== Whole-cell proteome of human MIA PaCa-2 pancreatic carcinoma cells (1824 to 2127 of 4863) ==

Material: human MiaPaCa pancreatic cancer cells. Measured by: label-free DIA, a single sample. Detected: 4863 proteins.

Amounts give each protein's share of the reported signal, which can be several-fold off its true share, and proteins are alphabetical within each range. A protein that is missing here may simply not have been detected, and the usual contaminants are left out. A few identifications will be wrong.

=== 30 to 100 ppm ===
Angio-associated migratory cell protein (AAMP); ATP-binding cassette sub-family F member 3 (ABCF3); Lysophosphatidylserine lipase ABHD12 (ABHD12); Medium-chain specific acyl-CoA dehydrogenase, mitochondrial (ACADM); Short/branched chain specific acyl-CoA dehydrogenase, mitochondrial (ACADSB); Acyl-coenzyme A thioesterase 13 (ACOT13); Long-chain-fatty-acid--CoA ligase 1 (ACSL1); Long-chain-fatty-acid--CoA ligase 4 (ACSL4); Aminoacylase-1 (ACY1); Alpha-adducin (ADD1); Activity-dependent neuroprotector homeobox protein (ADNP); Arf-GAP domain and FG repeat-containing protein 1 (AGFG1); AH receptor-interacting protein (AIP).
Adenylate kinase 4, mitochondrial (AK4); A-kinase anchor protein 8-like (AKAP8L); Aldo-keto reductase family 1 member A1 (AKR1A1); Aldehyde dehydrogenase family 16 member A1 (ALDH16A1); AMP deaminase 2 (AMPD2); Rabankyrin-5 (ANKFY1); Acidic leucine-rich nuclear phosphoprotein 32 family member E (ANP32E); DNA dC->dU-editing enzyme APOBEC-3C (APOBEC3C); RNA helicase aquarius (AQR); ADP-ribosylation factor GTPase-activating protein 1 (ARFGAP1); Rho GTPase-activating protein 12 (ARHGAP12); Rho GTPase-activating protein 5 (ARHGAP5); Rho guanine nucleotide exchange factor 2 (ARHGEF2).
ADP-ribosylation factor-like protein 2 (ARL2); Actin-related protein 2/3 complex subunit 1A (ARPC1A); Aspartyl/asparaginyl beta-hydroxylase (ASPH); Argininosuccinate synthase (ASS1); Outer mitochondrial transmembrane helix translocase (ATAD1); Endoplasmic reticulum transmembrane helix translocase (ATP13A1); ATP synthase F(1) complex subunit epsilon, mitochondrial (ATP5F1E); V-type proton ATPase subunit H (ATP6V1H); Serine/threonine-protein kinase ATR (ATR); Myc box-dependent-interacting protein 1 (BIN1); Bromodomain-containing protein 4 (BRD4); Calcium-regulated heat-stable protein 1 (CARHSP1); Carbonyl reductase [NADPH] 3 (CBR3).
Cell division cycle protein 23 homolog (CDC23); CDK5 regulatory subunit-associated protein 3 (CDK5RAP3); Mitochondrial intermembrane space import and assembly protein 40 (CHCHD4); Chromodomain-helicase-DNA-binding protein 1 (CHD1); Calcineurin B homologous protein 1 (CHP1); Probable cytosolic iron-sulfur protein assembly protein CIAO1 (CIAO1); Protein CIP2A (CIP2A); CAP-Gly domain-containing linker protein 2 (CLIP2); Methylosome subunit pICln (CLNS1A); ATP-dependent Clp protease proteolytic subunit, mitochondrial (CLPP); Carboxymethylenebutenolidase homolog (CMBL); Coatomer subunit zeta-1 (COPZ1); Ubiquinone biosynthesis protein COQ9, mitochondrial (COQ9).
Heme A synthase COX15 (COX15); Cytochrome c oxidase subunit 7A2, mitochondrial (COX7A2); Carnitine O-palmitoyltransferase 1, liver isoform (CPT1A); Tyrosine-protein kinase CSK (CSK); Casein kinase I isoform alpha (CSNK1A1); Cleavage stimulation factor subunit 2 tau variant (CSTF2T); RNA polymerase-associated protein CTR9 homolog (CTR9); Cullin-3 (CUL3); Cullin-5 (CUL5); CXXC motif containing zinc binding protein (CZIB); DCN1-like protein 1 (DCUN1D1); Probable ATP-dependent RNA helicase DDX52 (DDX52); Peroxisomal 2,4-dienoyl-CoA reductase [(3E)-enoyl-CoA-producing] (DECR2).
2-oxoadipate dehydrogenase complex component E1 (DHTKD1); Pre-mRNA-splicing factor ATP-dependent RNA helicase DHX16 (DHX16); Disks large homolog 1 (DLG1); Mitochondrial import inner membrane translocase subunit TIM14 (DNAJC19); Dedicator of cytokinesis protein 7 (DOCK7); Protein dpy-30 homolog (DPY30); Desmoglein-2 (DSG2); D-aminoacyl-tRNA deacylase 1 (DTD1); Dynein light chain roadblock-type 1 (DYNLRB1); Selenocysteine-specific elongation factor (EEFSEC); Eukaryotic translation initiation factor 1A, X-chromosomal (EIF1AX); Translation initiation factor eIF2B subunit beta (EIF2B2); Translation initiation factor eIF2B subunit gamma (EIF2B3).
Translation initiation factor eIF2B subunit epsilon (EIF2B5); Elongator complex protein 3 (ELP3); ER membrane protein complex subunit 1 (EMC1); Epidermal growth factor receptor substrate 15-like 1 (EPS15L1); Endoplasmic reticulum-Golgi intermediate compartment protein 1 (ERGIC1); Exosome complex component RRP4 (EXOSC2); Exosome complex component RRP42 (EXOSC7); FAS-associated factor 1 (FAF1); Fumarylacetoacetase (FAH); Oxaloacetate tautomerase FAHD2A, mitochondrial (FAHD2A); Protein FAM3C (FAM3C); Protein FAM98A (FAM98A); Ferrochelatase, mitochondrial (FECH).
Four and a half LIM domains protein 1 (FHL1); Peptidyl-prolyl cis-trans isomerase FKBP5 (FKBP5); Peptidyl-prolyl cis-trans isomerase FKBP9 (FKBP9); Forkhead box protein K1 (FOXK1); RNA-binding protein FXR2 (FXR2); Transcriptional repressor p66-alpha (GATAD2A); Lysosomal acid glucosylceramidase (GBA1); Golgi-specific brefeldin A-resistance guanine nucleotide exchange factor 1 (GBF1); Glutamate--cysteine ligase regulatory subunit (GCLM); GDP-L-fucose synthase (GFUS); GRB10-interacting GYF protein 2 (GIGYF2); Guanine nucleotide-binding protein subunit alpha-11 (GNA11); Guanine nucleotide-binding protein subunit alpha-13 (GNA13).
Guanine nucleotide-binding protein G(I)/G(S)/G(O) subunit gamma-12 (GNG12); Nucleolar GTP-binding protein 2 (GNL2); Golgin subfamily A member 3 (GOLGA3); Glycerol-3-phosphate dehydrogenase 1-like protein (GPD1L); Probable glutathione peroxidase 8 (GPX8); Progranulin (GRN); Glutamate-rich WD repeat-containing protein 1 (GRWD1); Glutathione S-transferase theta-2 (GSTT2); General transcription factor IIF subunit 1 (GTF2F1); General transcription factor 3C polypeptide 4 (GTF3C4); General transcription factor 3C polypeptide 5 (GTF3C5); Histone H1.3 (H1-3); Heme-binding protein 1 (HEBP1).
Hexokinase HKDC1 (HKDC1); Porphobilinogen deaminase (HMBS); Protein HTATIP2 (HTATIP2); 17S U2 SnRNP complex component HTATSF1 (HTATSF1); Isopentenyl-diphosphate Delta-isomerase 1 (IDI1); Interferon-induced 35 kDa protein (IFI35); U3 small nucleolar ribonucleoprotein protein IMP3 (IMP3); Interferon regulatory factor 2-binding protein 2 (IRF2BP2); Inositol-3-phosphate synthase 1 (ISYNA1); Integrin alpha-V (ITGAV); Protein IWS1 homolog (IWS1); Chromosome-associated kinesin KIF4A (KIF4A); Importin subunit alpha-4 (KPNA3).
Kynurenine--oxoglutarate transaminase 3 (KYAT3); L-2-hydroxyglutarate dehydrogenase, mitochondrial (L2HGDH); Ragulator complex protein LAMTOR5 (LAMTOR5); Glutathione S-transferase LANCL1 (LANCL1); Lysosomal acid lipase/cholesteryl ester hydrolase (LIPA); Lipoma-preferred partner (LPP); U6 snRNA-associated Sm-like protein LSm7 (LSM7); E3 ubiquitin-protein ligase listerin (LTN1); Acyl-protein thioesterase 1 (LYPLA1); Acyl-protein thioesterase 2 (LYPLA2); Complex III assembly factor LYRM7 (LYRM7); Core histone macro-H2A.2 (MACROH2A2); Mitotic spindle assembly checkpoint protein MAD2A (MAD2L1).
Alpha-mannosidase 2 (MAN2A1); Mesencephalic astrocyte-derived neurotrophic factor (MANF); Mitogen-activated protein kinase 3 (MAPK3); Membrane-bound acylglycerophosphatidylinositol O-acyltransferase MBOAT7 (MBOAT7); Mini-chromosome maintenance complex-binding protein (MCMBP); Methyl-CpG-binding protein 2 (MECP2); Protein MEMO1 (MEMO1); Microfibrillar-associated protein 1 (MFAP1); Myeloid leukemia factor 2 (MLF2); Methylmalonyl-CoA mutase, mitochondrial (MMUT); 3-mercaptopyruvate sulfurtransferase (MPST); Large ribosomal subunit protein uL16m (MRPL16); Large ribosomal subunit protein mL38 (MRPL38).
Large ribosomal subunit protein mL44 (MRPL44); Small ribosomal subunit protein mS34 (MRPS34); Small ribosomal subunit protein mS35 (MRPS35); Metastasis-associated protein MTA1 (MTA1); Monofunctional C1-tetrahydrofolate synthase, mitochondrial (MTHFD1L); Serine/threonine-protein kinase mTOR (MTOR); Myeloid-associated differentiation marker (MYADM); MYG1 exonuclease (MYG1); N-alpha-acetyltransferase 25, NatB auxiliary subunit (NAA25); NAD kinase 2, mitochondrial (NADK2); N-acetyl-D-glucosamine kinase (NAGK); Gamma-soluble NSF attachment protein (NAPG); Condensin complex subunit 2 (NCAPH).
Protein NDRG3 (NDRG3); NADH dehydrogenase [ubiquinone] 1 alpha subcomplex subunit 8 (NDUFA8); NADH dehydrogenase [ubiquinone] 1 alpha subcomplex subunit 9, mitochondrial (NDUFA9); NADH dehydrogenase [ubiquinone] 1 beta subcomplex subunit 11, mitochondrial (NDUFB11); NADH dehydrogenase [ubiquinone] iron-sulfur protein 4, mitochondrial (NDUFS4); NADH dehydrogenase [ubiquinone] iron-sulfur protein 7, mitochondrial (NDUFS7); Serine/threonine-protein kinase Nek9 (NEK9); Negative elongation factor B (NELFB); Merlin (NF2); Nuclear factor 1 C-type (NFIC); Neuroguidin (NGDN); NHL repeat-containing protein 2 (NHLRC2); NF-kappa-B-repressing factor (NKRF).
Glycylpeptide N-tetradecanoyltransferase 2 (NMT2); Nucleolar protein 10 (NOL10); NPC intracellular cholesterol transporter 2 (NPC2); Nucleoplasmin-3 (NPM3); NudC domain-containing protein 1 (NUDCD1); Oxidized purine nucleoside triphosphate hydrolase (NUDT1); Acyl-coenzyme A diphosphatase NUDT19 (NUDT19); Nuclear pore complex protein Nup153 (NUP153); Nucleoporin NUP188 (NUP188); Nucleoporin Nup37 (NUP37); Nuclear pore complex protein Nup88 (NUP88); Nuclear RNA export factor 1 (NXF1); Prolyl 3-hydroxylase OGFOD1 (OGFOD1).
Opioid growth factor receptor (OGFR); Oxysterol-binding protein-related protein 9 (OSBPL9); Prolyl 3-hydroxylase 1 (P3H1); Prolyl 4-hydroxylase subunit alpha-1 (P4HA1); Prolyl 4-hydroxylase subunit alpha-2 (P4HA2); Bifunctional 3'-phosphoadenosine 5'-phosphosulfate synthase 1 (PAPSS1); Protein mono-ADP-ribosyltransferase PARP4 (PARP4); Phosducin-like protein 3 (PDCL3); Pyridoxal kinase (PDXK); Astrocytic phosphoprotein PEA-15 (PEA15); PHD finger protein 6 (PHF6); Phospholipase B-like 1 (PLBD1); Pyridoxal phosphate homeostasis protein (PLPBP).
Plexin-B2 (PLXNB2); DNA polymerase delta catalytic subunit (POLD1); DNA-directed RNA polymerase I subunit RPA1 (POLR1A); DNA-directed RNA polymerase I subunit RPA49 (POLR1E); Ribonucleases P/MRP protein subunit POP1 (POP1); Suppressor of SWI4 1 homolog (PPAN); Peptidyl-prolyl cis-trans isomerase-like 1 (PPIL1); Serine/threonine-protein phosphatase PP1-beta catalytic subunit (PPP1CB); Phostensin (PPP1R18); Protein phosphatase inhibitor 2 (PPP1R2); Serine/threonine-protein phosphatase 4 regulatory subunit 3A (PPP4R3A); cAMP-dependent protein kinase catalytic subunit alpha (PRKACA); Pre-mRNA-splicing factor 38B (PRPF38B).
26S proteasome non-ATPase regulatory subunit 9 (PSMD9); Proteasome inhibitor PI31 subunit (PSMF1); Proteasome assembly chaperone 1 (PSMG1); Focal adhesion kinase 1 (PTK2); Pseudouridylate synthase 1 homolog (PUS1); Pyrroline-5-carboxylate reductase 3 (PYCR3); Dihydropteridine reductase (QDPR); Ras-related protein Rab-35 (RAB35); Rab3 GTPase-activating protein catalytic subunit (RAB3GAP1); Ras-related protein Rab-9A (RAB9A); RNA-binding protein 27 (RBM27); RNA-binding protein 34 (RBM34); Reticulocalbin-2 (RCN2).
REST corepressor 1 (RCOR1); Transcription factor p65 (RELA); Replication factor C subunit 3 (RFC3); Mitochondrial Rho GTPase 2 (RHOT2); Chaperone Ric-8A (RIC8A); Telomere-associated protein RIF1 (RIF1); E3 ubiquitin-protein ligase BRE1B (RNF40); Ribosomal protein eL42-like (RPL36AL); Regulation of nuclear pre-mRNA domain-containing protein 1B (RPRD1B); Ras-related GTP-binding protein C (RRAGC); Ribonucleoside-diphosphate reductase subunit M2 (RRM2); Ras suppressor protein 1 (RSU1); Protein S100-A16 (S100A16).
Stearoyl-CoA desaturase (SCD); Secernin-1 (SCRN1); Signal peptidase complex catalytic subunit SEC11A (SEC11A); Translocation protein SEC62 (SEC62); Alpha-1-antichymotrypsin (SERPINA3); Splicing factor 3B subunit 4 (SF3B4); Sphingosine-1-phosphate lyase 1 (SGPL1); Endophilin-B1 (SH3GLB1); SHC-transforming protein 1 (SHC1); Paired amphipathic helix protein Sin3a (SIN3A); Superkiller complex protein 8 (SKIC8); Equilibrative nucleoside transporter 1 (SLC29A1); Sodium bicarbonate cotransporter 3 (SLC4A7).
Mothers against decapentaplegic homolog 3 (SMAD3); Small acidic protein (SMAP); SWI/SNF complex subunit SMARCC2 (SMARCC2); Sorting nexin-27 (SNX27); Protein sprouty homolog 4 (SPRY4); Sequestosome-1 (SQSTM1); Steroid receptor RNA activator 1 (SRA1); SLIT-ROBO Rho GTPase-activating protein 1 (SRGAP1); Serine/threonine-protein kinase 3 (STK3); Syntaxin-4 (STX4); Synaptophysin-like protein 1 (SYPL1); Transcription elongation factor A protein-like 4 (TCEAL4); Dimethyladenosine transferase 2, mitochondrial (TFB2M).
Thymocyte nuclear protein 1 (THYN1); Triokinase/FMN cyclase (TKFC); Transmembrane 9 superfamily member 2 (TM9SF2); Translation machinery-associated protein 16 (TMA16); Translation machinery-associated protein 7 (TMA7); Transmembrane protein 70, mitochondrial (TMEM70); Tumor necrosis factor alpha-induced protein 2 (TNFAIP2); Tumor necrosis factor receptor superfamily member 6B (TNFRSF6B); tRNA (guanine(37)-N(1))-methyltransferase (TRMT5); Thiosulfate sulfurtransferase (TST); Tubulin beta-2A chain (TUBB2A); Thioredoxin domain-containing protein 9 (TXNDC9); (E3-independent) E2 ubiquitin-conjugating enzyme (UBE2O).
Ubiquitin-protein ligase E3C (UBE3C); Ubiquitin carboxyl-terminal hydrolase isozyme L3 (UCHL3); Uridine-cytidine kinase 2 (UCK2); Cytochrome b-c1 complex subunit 8 (UQCRQ); Ubiquitin carboxyl-terminal hydrolase 11 (USP11); Ubiquitin carboxyl-terminal hydrolase 15 (USP15); Ubiquitin carboxyl-terminal hydrolase 24 (USP24); U3 small nucleolar RNA-associated protein 18 homolog (UTP18); WASH complex subunit 4 (WASHC4); WASH complex subunit 5 (WASHC5); WD repeat and HMG-box DNA-binding protein 1 (WDHD1); WD repeat-containing protein 44 (WDR44); Pre-mRNA-splicing factor SYF1 (XAB2).
DNA repair protein XRCC1 (XRCC1); Zinc finger CCCH domain-containing protein 18 (ZC3H18); BUB3-interacting and GLEBS motif-containing protein ZNF207 (ZNF207); Protein ZNRD2 (ZNRD2); Centromere/kinetochore protein zw10 homolog (ZW10).